Homo sapiens CLEC2D – C-type lectin domain family 2 member D

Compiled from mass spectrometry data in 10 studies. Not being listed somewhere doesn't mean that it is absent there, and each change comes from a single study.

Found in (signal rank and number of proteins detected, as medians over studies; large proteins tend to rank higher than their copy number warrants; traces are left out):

• CD4+ T cells  rank 4300 of 7700 (2 studies, 4100 to 4500)
• RC-K8 cells  rank 5000 of 7800 (1 study)

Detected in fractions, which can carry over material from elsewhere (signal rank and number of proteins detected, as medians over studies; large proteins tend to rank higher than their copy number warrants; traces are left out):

• Man-13 embryonic stem cells, culture medium  rank 650 of 2300 (1 study)

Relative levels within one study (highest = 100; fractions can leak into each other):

• KOPN-8 cells cell surface 100, REH cells cell surface 56, SEM cells cell surface 36, BV-173 cells cell surface 22, down to BEL-1 cells cell surface 7
• KOPN-8 cells 100, 697 cells 81, Kasumi-2 cells 78, MHH-CALL-2 cells 77, down to Jurkat cells 5

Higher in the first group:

• EBV infection (2 days) vs uninfected, in primary B cells isolated from human peripheral blood and cultured: 1.7-fold (n=3)
• EBV infection (14 days) vs uninfected, in primary B cells isolated from human peripheral blood and cultured: 1.7-fold (n=3)
• stimulation (anti-CD3/CD28, IL-12, IL-18, 18 h) vs IL-2 only, in IL-2 expanded human MAIT cells isolated from blood and cultured: 1.5-fold (n=4)

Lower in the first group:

• DOT1L inhibitor plus EZH2 inhibitor vs DMSO, in human OCI-Ly18 diffuse large B cell lymphoma cells: 1.5-fold (n=4)
• EZH2 inhibitor vs DMSO, in human OCI-Ly7 diffuse large B cell lymphoma cells: 2.2-fold (n=4)

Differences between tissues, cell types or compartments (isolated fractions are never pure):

• membrane/organelle fraction vs cytosol, resting cells, in Homo sapiens CD4+ T cells: 4.2-fold higher (n=3)